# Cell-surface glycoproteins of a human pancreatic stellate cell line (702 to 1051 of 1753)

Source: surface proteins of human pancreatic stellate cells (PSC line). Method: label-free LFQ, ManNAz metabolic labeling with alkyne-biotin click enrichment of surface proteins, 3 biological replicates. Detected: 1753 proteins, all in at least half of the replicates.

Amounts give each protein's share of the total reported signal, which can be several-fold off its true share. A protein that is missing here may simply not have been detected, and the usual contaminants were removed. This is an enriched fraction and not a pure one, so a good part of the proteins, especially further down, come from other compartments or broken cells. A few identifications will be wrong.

702. TRIOBP [Q9H2D6]: 100 ppm, usual location: nucleus and cytoplasm
703. KRIT1 [O00522]: 100 ppm, usual location: cytoplasm and cytoskeleton
704. ARL1 [P40616]: 99 ppm, usual location: Golgi and membrane
705. KDELR2 [P33947]: 98 ppm, usual location: endoplasmic reticulum and Golgi
706. LRPPRC [P42704]: 98 ppm, usual location: mitochondrion and nucleus
707. CNNM4 [Q6P4Q7]: 97 ppm, usual location: cell membrane
708. TPI1 [P60174]: 97 ppm, usual location: cytoplasm
709. IPO9 [Q96P70]: 97 ppm, usual location: cytoplasm and nucleus
710. RPS19 [P39019]: 96 ppm, usual location: cytoplasm and nucleus
711. COL5A1 [P20908]: 95 ppm, usual location: secreted and extracellular space
712. LRIG1 [Q96JA1]: 95 ppm, usual location: cell membrane
713. APLP2 [Q06481]: 95 ppm, usual location: cell membrane and nucleus
714. TGFB1I1 [O43294]: 95 ppm, usual location: cell junction and focal adhesion
715. AKR1C1/AKR1C3/AKR1C2 [Q04828]: 95 ppm, usual location: cytoplasm and cytosol
716. MAP2K2 [P36507]: 95 ppm, usual location: cytoplasm and membrane
717. TMEM248 [Q9NWD8]: 94 ppm, usual location: membrane
718. USO1 [O60763]: 94 ppm, usual location: cytoplasm and cytosol
719. NQO1 [P15559]: 94 ppm, usual location: cytoplasm and cytosol
720. NDUFA7 [O95182]: 93 ppm, usual location: mitochondrion
721. FLNB [O75369]: 93 ppm, usual location: cytoplasm and cell cortex
722. RPS28 [P62857]: 93 ppm, usual location: cytoplasm and cytosol
723. DSTN [P60981]: 92 ppm
724. FHL1 [Q13642]: 91 ppm, usual location: cytoplasm and nucleus
725. TMEM154 [Q6P9G4]: 91 ppm, usual location: membrane
726. ABCC5 [O15440]: 91 ppm, usual location: basolateral cell membrane and Golgi
727. PTPN12 [Q05209]: 91 ppm, usual location: cytoplasm and cell junction
728. CEPT1/CHPT1 [Q9Y6K0]: 91 ppm, usual location: endoplasmic reticulum and nucleus
729. ZC3HAV1L [Q96H79]: 90 ppm
730. SLC4A2 [P04920]: 90 ppm, usual location: apical cell membrane and basolateral cell membrane
731. PCID2 [Q5JVF3]: 90 ppm, usual location: cytoplasm and nucleus
732. NLGN2 [Q8NFZ4]: 89 ppm, usual location: cell membrane and postsynaptic cell membrane
733. LBR [Q14739]: 89 ppm, usual location: nucleus and endoplasmic reticulum
734. SLC19A2 [O60779]: 89 ppm, usual location: cell membrane
735. SLC2A10 [O95528]: 88 ppm, usual location: endomembrane system and cytoplasm
736. DDX19A [F6QDS0]: 87 ppm
737. LAMP1 [P11279]: 87 ppm, usual location: lysosome and endosome membrane
738. CSE1L [P55060]: 87 ppm, usual location: cytoplasm and nucleus
739. AP2A1 [O95782]: 87 ppm, usual location: cell membrane and membrane
740. GOLGB1 [Q14789]: 86 ppm, usual location: Golgi
741. GCAT [O75600]: 86 ppm, usual location: mitochondrion and nucleus
742. M6PR [P20645]: 86 ppm, usual location: lysosome
743. NIBAN2 [Q96TA1]: 86 ppm, usual location: cytoplasm and cytosol
744. SRM [P19623]: 86 ppm
745. TMEM237 [Q96Q45]: 85 ppm, usual location: membrane and cell projection
746. RAVER1 [Q8IY67]: 85 ppm, usual location: nucleus and cytoplasm
747. ITFG1 [Q8TB96]: 85 ppm, usual location: secreted and membrane
748. PALM2AKAP2 [Q9Y2D5]: 85 ppm, usual location: apical cell membrane
749. SNX6 [Q9UNH7]: 85 ppm, usual location: early endosome and early endosome membrane
750. WARS1 [P23381]: 84 ppm, usual location: cytoplasm
751. ATAD1 [Q8NBU5]: 84 ppm, usual location: mitochondrion and peroxisome
752. EEF1G [P26641]: 84 ppm
753. PDCD6IP [Q8WUM4]: 83 ppm, usual location: cytoplasm and cytosol
754. SEC22B [O75396]: 83 ppm, usual location: endoplasmic reticulum and Golgi
755. RAB10 [P61026]: 83 ppm, usual location: cytoplasmic vesicle membrane and Golgi
756. FSCN1 [Q16658]: 83 ppm, usual location: cytoplasm and cytosol
757. SLITRK5 [O94991]: 83 ppm, usual location: membrane
758. SLC12A6 [Q9UHW9]: 83 ppm, usual location: cell membrane and basolateral cell membrane
759. TNFRSF10D [Q9UBN6]: 83 ppm, usual location: membrane
760. SLC25A20 [O43772]: 82 ppm, usual location: mitochondrion
761. TIMM29 [Q9BSF4]: 82 ppm, usual location: mitochondrion
762. BMPR1A [P36894]: 82 ppm, usual location: cell membrane and cell surface
763. DHRS7B [Q6IAN0]: 81 ppm, usual location: endoplasmic reticulum
764. THBS2 [P35442]: 81 ppm
765. SLC22A5 [O76082]: 81 ppm, usual location: cell membrane and apical cell membrane
766. EIF5A [P63241]: 81 ppm, usual location: cytoplasm and nucleus
767. BCAM [P50895]: 81 ppm, usual location: cell membrane
768. SLITRK6 [Q9H5Y7]: 81 ppm, usual location: cell membrane
769. PRRT3 [Q5FWE3]: 80 ppm, usual location: membrane
770. VAPA [Q9P0L0]: 80 ppm, usual location: endoplasmic reticulum and cell membrane
771. SDHB [P21912]: 80 ppm, usual location: mitochondrion
772. SCAMP3 [O14828]: 80 ppm, usual location: membrane
773. TPCN1 [Q9ULQ1]: 79 ppm, usual location: lysosome and endosome membrane
774. ANKFY1 [Q9P2R3]: 79 ppm, usual location: cytoplasm and endosome membrane
775. SCARB2 [Q14108]: 79 ppm, usual location: lysosome
776. HACD2 [Q6Y1H2]: 79 ppm, usual location: endoplasmic reticulum
777. SRPRA [P08240]: 78 ppm, usual location: endoplasmic reticulum
778. LTBP2 [Q14767]: 78 ppm, usual location: secreted and extracellular space
779. JAK2 [O60674]: 78 ppm, usual location: endomembrane system and cytoplasm
780. SLC35B2 [Q8TB61]: 78 ppm, usual location: Golgi
781. ACLY [P53396]: 78 ppm, usual location: cytoplasm and cytosol
782. SEPTIN2 [Q15019]: 78 ppm, usual location: cytoplasm and cytoskeleton
783. RIN1 [Q13671]: 78 ppm, usual location: cytoplasm and membrane
784. KIDINS220 [Q9ULH0]: 77 ppm, usual location: membrane and late endosome
785. SBDS [Q9Y3A5]: 77 ppm, usual location: cytoplasm and nucleus
786. LRRC8E [Q6NSJ5]: 77 ppm, usual location: cell membrane and endoplasmic reticulum
787. PRAF2 [O60831]: 76 ppm, usual location: endosome membrane
788. COPB1 [P53618]: 76 ppm, usual location: cytoplasm and Golgi
789. CMKLR1 [Q99788]: 76 ppm, usual location: cell membrane
790. SLC9A6 [Q92581]: 76 ppm, usual location: endosome membrane and recycling endosome membrane
791. RETSAT [Q6NUM9]: 76 ppm, usual location: endoplasmic reticulum
792. PCBP1 [Q15365]: 76 ppm, usual location: nucleus and cytoplasm
793. MAN1B1 [Q9UKM7]: 76 ppm, usual location: endoplasmic reticulum
794. RPL9 [P32969]: 75 ppm, usual location: cytoplasm
795. FRMD6 [Q96NE9]: 75 ppm, usual location: cytoplasm and cell membrane
796. NTPCR [Q9BSD7]: 75 ppm
797. PPOX [P50336]: 75 ppm, usual location: mitochondrion
798. SMPD4 [Q9NXE4]: 75 ppm, usual location: endoplasmic reticulum and Golgi
799. YIF1A [O95070]: 75 ppm, usual location: endoplasmic reticulum and Golgi
800. PNPLA6 [Q8IY17]: 75 ppm, usual location: endoplasmic reticulum
801. SH3BP4 [Q9P0V3]: 74 ppm, usual location: membrane and clathrin-coated pit
802. IARS1 [P41252]: 74 ppm, usual location: cytoplasm and cytosol
803. SRPRB [Q9Y5M8]: 74 ppm, usual location: endoplasmic reticulum
804. PLPP3 [O14495]: 73 ppm, usual location: cell membrane and basolateral cell membrane
805. MYL6 [P60660]: 73 ppm
806. TOMM70 [O94826]: 73 ppm, usual location: mitochondrion
807. IL13RA1 [P78552]: 72 ppm, usual location: membrane
808. PXN [P49023]: 72 ppm, usual location: cytoplasm and cytoskeleton
809. CDCP1 [Q9H5V8]: 72 ppm, usual location: cell membrane and secreted
810. QSOX1 [O00391]: 72 ppm, usual location: Golgi and secreted
811. SLC22A23 [A1A5C7]: 72 ppm, usual location: membrane
812. ALPL [P05186]: 72 ppm, usual location: cell membrane and extracellular vesicle membrane
813. FAHD2A/FAHD2B [Q96GK7]: 72 ppm, usual location: mitochondrion
814. RPL18 [Q07020]: 72 ppm, usual location: cytoplasm and cytosol
815. LYPLAL1 [Q5VWZ2]: 71 ppm, usual location: cytoplasm and cytosol
816. PCDHGA11 [Q9Y5H2]: 71 ppm, usual location: cell membrane
817. ACAD9 [Q9H845]: 71 ppm, usual location: mitochondrion
818. AGFG1 [P52594]: 71 ppm, usual location: nucleus and cytoplasmic vesicle
819. CAV1 [Q03135]: 71 ppm, usual location: Golgi and cell membrane
820. AGPS [O00116]: 71 ppm, usual location: peroxisome
821. ABCD3 [P28288]: 70 ppm, usual location: peroxisome
822. RAC1 [P63000]: 70 ppm, usual location: cell membrane and melanosome
823. ACTR2 [P61160]: 70 ppm, usual location: cytoplasm and cytoskeleton
824. RPL36AL/RPL36A [Q969Q0]: 70 ppm, usual location: cytoplasm
825. TXN [P10599]: 70 ppm, usual location: nucleus and cytoplasm
826. GSTO1 [P78417]: 70 ppm, usual location: cytoplasm and cytosol
827. NNMT [P40261]: 69 ppm, usual location: cytoplasm
828. ACTN4 [O43707]: 69 ppm, usual location: nucleus and cytoplasm
829. ALG2 [Q9H553]: 69 ppm, usual location: endoplasmic reticulum
830. FZD1 [Q9UP38]: 68 ppm, usual location: cell membrane
831. EXOC2 [Q96KP1]: 68 ppm, usual location: midbody and midbody ring
832. DHRS7 [Q9Y394]: 68 ppm, usual location: endoplasmic reticulum
833. SCYL2 [Q6P3W7]: 68 ppm, usual location: cytoplasmic vesicle and clathrin-coated vesicle
834. KDELR3 [O43731]: 68 ppm, usual location: endoplasmic reticulum and Golgi
835. CDH20 [Q9HBT6]: 68 ppm, usual location: cell membrane
836. KLC1 [Q07866]: 68 ppm, usual location: cell projection and growth cone
837. GSTP1 [P09211]: 67 ppm, usual location: cytoplasm and mitochondrion
838. FAM171A2 [A8MVW0]: 67 ppm, usual location: membrane
839. S1PR3 [Q99500]: 67 ppm, usual location: cell membrane
840. SLCO3A1 [Q9UIG8]: 67 ppm, usual location: basolateral cell membrane and apical cell membrane
841. RNH1 [P13489]: 67 ppm, usual location: cytoplasm and nucleus
842. THSD4 [Q6ZMP0]: 67 ppm, usual location: secreted and extracellular space
843. POF1B [Q8WVV4]: 67 ppm, usual location: cell junction and tight junction
844. ALDH1L2 [Q3SY69]: 67 ppm, usual location: mitochondrion
845. ATG9A [Q7Z3C6]: 66 ppm, usual location: preautophagosomal structure membrane and cytoplasmic vesicle
846. DERL1 [Q9BUN8]: 66 ppm, usual location: endoplasmic reticulum
847. OPA1 [O60313]: 66 ppm, usual location: mitochondrion
848. ANXA5 [P08758]: 66 ppm
849. TFB2M [Q9H5Q4]: 66 ppm, usual location: mitochondrion
850. PACC1 [Q9H813]: 66 ppm, usual location: cell membrane
851. ANGPTL2 [Q9UKU9]: 66 ppm, usual location: secreted
852. NPEPPS [P55786]: 66 ppm, usual location: cytoplasm and cytosol
853. PHGDH [O43175]: 65 ppm
854. PCDHB8/PCDHB7/PCDHB4 [Q9UN66]: 65 ppm, usual location: cell membrane
855. MYORG [Q6NSJ0]: 65 ppm, usual location: nucleus and endoplasmic reticulum
856. PICALM [Q13492]: 65 ppm, usual location: cell membrane and membrane
857. HNRNPH1 [P31943]: 65 ppm, usual location: nucleus and nucleoplasm
858. AP2B1 [P63010]: 65 ppm, usual location: cell membrane and membrane
859. ACVRL1 [P37023]: 64 ppm, usual location: cell membrane
860. PRDX5 [P30044]: 64 ppm, usual location: mitochondrion and cytoplasm
861. CEP170 [H0Y2V6]: 64 ppm
862. SYNCRIP [O60506]: 64 ppm, usual location: cytoplasm and microsome
863. ATL3 [Q6DD88]: 64 ppm, usual location: endoplasmic reticulum
864. FZD2 [Q14332]: 64 ppm, usual location: membrane and cell membrane
865. BAG3 [O95817]: 64 ppm, usual location: nucleus and cytoplasm
866. PGM3 [O95394]: 64 ppm
867. NPDC1 [Q9NQX5]: 64 ppm, usual location: membrane
868. TRPA1 [O75762]: 64 ppm, usual location: cell membrane
869. RNF213 [Q63HN8]: 64 ppm, usual location: cytoplasm and cytosol
870. SACM1L [Q9NTJ5]: 63 ppm, usual location: endoplasmic reticulum and Golgi
871. EPRS1 [P07814]: 63 ppm, usual location: cytoplasm and cytosol
872. COPA [P53621]: 63 ppm, usual location: cytoplasm and Golgi
873. TCAF2 [A6NFQ2]: 63 ppm, usual location: cell membrane
874. ANKRD17 [O75179]: 63 ppm, usual location: cytoplasm and nucleus
875. PSMA7/PSMA8 [O14818]: 63 ppm, usual location: cytoplasm and nucleus
876. GBF1 [Q92538]: 62 ppm, usual location: Golgi and endoplasmic reticulum
877. STON1 [Q9Y6Q2]: 62 ppm, usual location: cytoplasm and membrane
878. ANKLE2 [Q86XL3]: 62 ppm, usual location: endoplasmic reticulum
879. ANKRD13A [Q8IZ07]: 62 ppm, usual location: cell membrane and late endosome
880. MIPOL1 [Q8TD10]: 62 ppm
881. CTPS1 [P17812]: 62 ppm, usual location: cytoplasm and cytosol
882. ADAM23 [O75077]: 62 ppm, usual location: cell membrane and secreted
883. EVC2 [Q86UK5]: 62 ppm, usual location: cell membrane and cytoplasm
884. RPL18A [Q02543]: 62 ppm, usual location: cytoplasm
885. YBEY [P58557]: 62 ppm, usual location: nucleus
886. PITRM1 [Q5JRX3]: 62 ppm, usual location: mitochondrion
887. RPL35 [P42766]: 61 ppm, usual location: cytoplasm
888. AHSA1 [O95433]: 61 ppm, usual location: cytoplasm and cytosol
889. CLCN3 [P51790]: 61 ppm, usual location: early endosome membrane and late endosome membrane
890. CRIM1 [Q9NZV1]: 61 ppm, usual location: secreted and cell membrane
891. MGST3 [O14880]: 61 ppm, usual location: mitochondrion
892. RYK [P34925]: 60 ppm, usual location: membrane and nucleus
893. UBE3B [Q7Z3V4]: 60 ppm, usual location: postsynaptic density
894. ISG15 [P05161]: 60 ppm, usual location: cytoplasm and secreted
895. CD58 [P19256]: 60 ppm, usual location: cell membrane
896. TBC1D2 [Q9BYX2]: 60 ppm, usual location: cytoplasm and cytoplasmic vesicle
897. TNC [P24821]: 59 ppm, usual location: secreted and extracellular space
898. ADGRA2 [Q96PE1]: 59 ppm, usual location: cell membrane and cell projection
899. SLC6A9 [P48067]: 59 ppm, usual location: cell membrane
900. MDH2 [P40926]: 59 ppm, usual location: mitochondrion
901. RHOA [P61586]: 59 ppm, usual location: cell membrane and cytoplasm
902. CCDC47 [Q96A33]: 59 ppm, usual location: endoplasmic reticulum and rough endoplasmic reticulum membrane
903. SRR [Q9GZT4]: 59 ppm
904. LGALS3BP [Q08380]: 59 ppm, usual location: secreted and extracellular space
905. S100A6 [P06703]: 59 ppm, usual location: nucleus and cytoplasm
906. CLEC11A [Q9Y240]: 58 ppm, usual location: cytoplasm and secreted
907. ATAD3A [Q9NVI7]: 58 ppm, usual location: mitochondrion
908. S100A16 [Q96FQ6]: 58 ppm, usual location: nucleus and nucleolus
909. IRAK1 [P51617]: 58 ppm, usual location: cytoplasm and nucleus
910. DISP1 [Q96F81]: 58 ppm, usual location: membrane
911. VCP [P55072]: 58 ppm, usual location: cytoplasm and cytosol
912. CNN3 [Q15417]: 57 ppm
913. MT-CO2 [P00403]: 57 ppm, usual location: mitochondrion
914. ATP2B1/ATP2B3/ATP2B2 [P20020]: 57 ppm, usual location: cell membrane and basolateral cell membrane
915. HSD17B10 [Q99714]: 57 ppm, usual location: mitochondrion
916. RPS2 [P15880]: 57 ppm, usual location: cytoplasm and nucleus
917. PCCB [P05166]: 57 ppm, usual location: mitochondrion
918. TGFBR1 [P36897]: 57 ppm, usual location: cell membrane and cell junction
919. CAP1 [Q01518]: 57 ppm, usual location: cell membrane
920. EARS2 [Q5JPH6]: 57 ppm, usual location: mitochondrion
921. SLC38A5 [Q8WUX1]: 57 ppm, usual location: cell membrane
922. EIF3C/EIF3CL [Q99613]: 57 ppm, usual location: cytoplasm
923. EPB41L2 [O43491]: 56 ppm, usual location: cytoplasm and cytoskeleton
924. ATP11B [Q9Y2G3]: 56 ppm, usual location: recycling endosome membrane and early endosome
925. FAM120A [Q9NZB2]: 56 ppm, usual location: cytoplasm and cell membrane
926. ANGPTL4 [Q9BY76]: 56 ppm, usual location: secreted and extracellular space
927. XRN1 [Q8IZH2]: 56 ppm, usual location: cytoplasm
928. SPCS2 [Q15005]: 55 ppm, usual location: endoplasmic reticulum
929. EFEMP2 [O95967]: 55 ppm, usual location: secreted and extracellular space
930. DHCR24 [Q15392]: 55 ppm, usual location: endoplasmic reticulum and Golgi
931. IL10RB [Q08334]: 55 ppm, usual location: membrane
932. P4HA2 [O15460]: 54 ppm, usual location: endoplasmic reticulum
933. TUBB2B/TUBB2A [Q9BVA1]: 54 ppm, usual location: cytoplasm and cytoskeleton
934. TRADD [Q15628]: 54 ppm, usual location: nucleus and cytoplasm
935. PYCR2 [Q96C36]: 54 ppm, usual location: cytoplasm and mitochondrion
936. ARFGAP3 [Q9NP61]: 54 ppm, usual location: cytoplasm and Golgi
937. PRRC2C [Q9Y520]: 54 ppm, usual location: cytoplasm and stress granule
938. ARPC1B [O15143]: 54 ppm, usual location: cytoplasm and cytoskeleton
939. RPL24 [P83731]: 54 ppm, usual location: cytoplasm
940. FAF2 [Q96CS3]: 54 ppm, usual location: cytoplasm and lipid droplet
941. ARPC2 [O15144]: 54 ppm, usual location: cytoplasm and cytoskeleton
942. GFPT1 [Q06210]: 54 ppm
943. ADGRG6 [Q86SQ4]: 54 ppm, usual location: cell membrane
944. ORAI1 [Q96D31]: 53 ppm, usual location: cell membrane and basolateral cell membrane
945. MON2 [Q7Z3U7]: 53 ppm, usual location: early endosome membrane
946. KCNK2 [O95069]: 53 ppm, usual location: cell membrane and endoplasmic reticulum
947. LAMB1 [P07942]: 53 ppm, usual location: secreted and extracellular space
948. ABHD14B [Q96IU4]: 53 ppm, usual location: cytoplasm and nucleus
949. HSDL1 [Q3SXM5]: 53 ppm, usual location: mitochondrion
950. ACTR3 [P61158]: 53 ppm, usual location: cytoplasm and cytoskeleton
951. MAN1A2 [O60476]: 53 ppm, usual location: Golgi
952. MFN2 [O95140]: 52 ppm, usual location: mitochondrion
953. SAMHD1 [Q9Y3Z3]: 52 ppm, usual location: nucleus and chromosome
954. HNRNPU [Q00839]: 52 ppm, usual location: nucleus and chromosome
955. DNAJB4 [Q9UDY4]: 52 ppm, usual location: cytoplasm and cell membrane
956. LRRC8B [Q6P9F7]: 52 ppm, usual location: cell membrane and endoplasmic reticulum
957. PYGB [P11216]: 52 ppm
958. TPD52L2 [O43399]: 52 ppm
959. RPS15A [P62244]: 52 ppm, usual location: cytoplasm and nucleus
960. PGAP6 [Q9HCN3]: 52 ppm, usual location: cell membrane and lysosome
961. ACADM [P11310]: 52 ppm, usual location: mitochondrion
962. GDI2/GDI1 [P50395]: 52 ppm, usual location: cytoplasm and membrane
963. ATP8B2 [P98198]: 52 ppm, usual location: cell membrane and endoplasmic reticulum
964. AZGP1 [P25311]: 52 ppm, usual location: secreted
965. IL1R1 [P14778]: 51 ppm, usual location: membrane and cell membrane
966. MAP2K3 [P46734]: 51 ppm
967. NPM1 [P06748]: 51 ppm, usual location: nucleus and nucleolus
968. ALDOA [P04075]: 51 ppm, usual location: cytoplasm and myofibril
969. SKIC3 [Q6PGP7]: 51 ppm, usual location: cytoplasm and nucleus
970. ULBP3 [Q9BZM4]: 51 ppm, usual location: cell membrane
971. CYFIP1 [Q7L576]: 51 ppm, usual location: cytoplasm and perinuclear region
972. LRPAP1 [P30533]: 51 ppm, usual location: rough endoplasmic reticulum lumen and endoplasmic reticulum
973. COL6A2 [P12110]: 51 ppm, usual location: secreted and extracellular space
974. CDC37 [Q16543]: 51 ppm, usual location: cytoplasm
975. BLTP1 [Q2LD37]: 51 ppm, usual location: cell membrane and endoplasmic reticulum
976. CAPN5 [O15484]: 50 ppm
977. AGPAT1 [Q99943]: 50 ppm, usual location: endoplasmic reticulum
978. ALG1 [Q9BT22]: 50 ppm, usual location: endoplasmic reticulum
979. LIMS1 [P48059]: 50 ppm, usual location: cell junction and focal adhesion
980. NDRG1 [Q92597]: 50 ppm, usual location: cytoplasm and cytosol
981. RHOG [P84095]: 50 ppm, usual location: cell membrane
982. TAGLN2 [P37802]: 49 ppm
983. ARHGEF2 [Q92974]: 49 ppm, usual location: cytoplasm and cytoskeleton
984. MELTF [P08582]: 49 ppm, usual location: cell membrane
985. MMP15 [P51511]: 49 ppm, usual location: membrane
986. TMEM94 [Q12767]: 49 ppm, usual location: endoplasmic reticulum
987. DCTN1 [Q14203]: 49 ppm, usual location: cytoplasm and cytoskeleton
988. LUC7L2 [Q9Y383]: 49 ppm, usual location: nucleus and nucleoplasm
989. LGMN [Q99538]: 49 ppm, usual location: lysosome
990. H4C1 [P62805]: 49 ppm, usual location: nucleus and chromosome
991. MAGED1 [Q9Y5V3]: 49 ppm, usual location: cytoplasm and cell membrane
992. VCL [P18206]: 49 ppm, usual location: cell membrane and cell junction
993. TES [Q9UGI8]: 48 ppm, usual location: cytoplasm and cell junction
994. SEZ6L2 [Q6UXD5]: 48 ppm, usual location: cell membrane and endoplasmic reticulum
995. NUMB [P49757]: 48 ppm, usual location: cell membrane and endosome membrane
996. MCCC2 [Q9HCC0]: 48 ppm, usual location: mitochondrion
997. B2M [P61769]: 48 ppm, usual location: secreted and cell surface
998. THSD1 [Q9NS62]: 48 ppm, usual location: endosome membrane and cell junction
999. GNA13 [Q14344]: 48 ppm, usual location: cell membrane and melanosome
1000. NCL [P19338]: 47 ppm, usual location: nucleus and nucleolus
1001. COX6C [P09669]: 47 ppm, usual location: mitochondrion
1002. TMEM41B [Q5BJD5]: 47 ppm, usual location: endoplasmic reticulum and endomembrane system
1003. YWHAZ [P63104]: 47 ppm, usual location: cytoplasm and melanosome
1004. IFNAR1 [P17181]: 47 ppm, usual location: cell membrane and late endosome
1005. MGST1 [P10620]: 47 ppm, usual location: endoplasmic reticulum and mitochondrion
1006. ARFGEF2 [Q9Y6D5]: 47 ppm, usual location: cytoplasm and membrane
1007. NMD3 [Q96D46]: 47 ppm, usual location: cytoplasm and nucleus
1008. MAPK1 [P28482]: 47 ppm, usual location: cytoplasm and cytoskeleton
1009. GGT1/GGT3P/GGT2P [P19440]: 47 ppm, usual location: cell membrane
1010. LMNA [P02545]: 46 ppm, usual location: nucleus and nucleoplasm
1011. FDXR [P22570]: 46 ppm, usual location: mitochondrion
1012. ARF1/ARF3 [P84077]: 46 ppm, usual location: Golgi and synapse
1013. PFKM [P08237]: 46 ppm, usual location: cytoplasm
1014. TBC1D4 [O60343]: 46 ppm, usual location: cytoplasm
1015. HMGB1/HMGB1P1 [P09429]: 46 ppm, usual location: nucleus and chromosome
1016. MAP1B [P46821]: 46 ppm, usual location: cytoplasm and cytoskeleton
1017. EMD [P50402]: 45 ppm, usual location: nucleus
1018. CTSC [P53634]: 45 ppm, usual location: lysosome
1019. DUSP12 [Q9UNI6]: 45 ppm, usual location: nucleus and cytoplasm
1020. FLVCR1 [Q9Y5Y0]: 45 ppm, usual location: cell membrane and mitochondrion
1021. PLS3 [P13797]: 45 ppm, usual location: cytoplasm
1022. ALG3 [Q92685]: 45 ppm, usual location: endoplasmic reticulum
1023. ICAM5 [Q9UMF0]: 45 ppm, usual location: membrane
1024. TRIP6 [Q15654]: 45 ppm, usual location: cytoplasm and cytoskeleton
1025. TRAM1 [Q15629]: 45 ppm, usual location: endoplasmic reticulum
1026. APEX1 [P27695]: 44 ppm, usual location: nucleus and nucleolus
1027. VLDLR [P98155]: 44 ppm, usual location: cell membrane and membrane
1028. KHDRBS1 [Q07666]: 44 ppm, usual location: nucleus and cytoplasm
1029. PRPS1/PRPS1L1 [P60891]: 44 ppm
1030. PPP1R18 [Q6NYC8]: 44 ppm, usual location: cytoplasm and cytoskeleton
1031. MAGED2 [Q9UNF1]: 44 ppm
1032. EZR [P15311]: 44 ppm, usual location: apical cell membrane and cell projection
1033. CDK17 [Q00537]: 44 ppm
1034. TNFRSF10A [O00220]: 43 ppm, usual location: cell membrane and membrane raft
1035. RRAS [P10301]: 43 ppm, usual location: cell membrane
1036. PDHB [P11177]: 43 ppm, usual location: mitochondrion
1037. RAB32 [Q13637]: 43 ppm, usual location: mitochondrion and cytoplasmic vesicle
1038. FERMT2 [Q96AC1]: 43 ppm, usual location: cytoplasm and cell cortex
1039. NBAS [A2RRP1]: 43 ppm, usual location: cytoplasm and endoplasmic reticulum
1040. SRP72 [O76094]: 43 ppm, usual location: cytoplasm and endoplasmic reticulum
1041. CDIPT [O14735]: 43 ppm, usual location: endoplasmic reticulum and cell membrane
1042. RPLP0 [P05388]: 43 ppm, usual location: nucleus and cytoplasm
1043. CD47 [Q08722]: 43 ppm, usual location: cell membrane
1044. DLD [P09622]: 43 ppm, usual location: mitochondrion and nucleus
1045. ALG8 [Q9BVK2]: 43 ppm, usual location: endoplasmic reticulum
1046. SLC25A12 [O75746]: 43 ppm, usual location: mitochondrion
1047. GNAI2/GNAI1 [P04899]: 43 ppm, usual location: cytoplasm and cytoskeleton
1048. DNAJC10 [Q8IXB1]: 43 ppm, usual location: endoplasmic reticulum
1049. SNX8 [Q9Y5X2]: 42 ppm, usual location: early endosome membrane
1050. RAB34 [Q9BZG1]: 42 ppm, usual location: cytoplasm and Golgi
1051. UBAC2 [Q8NBM4]: 42 ppm, usual location: endoplasmic reticulum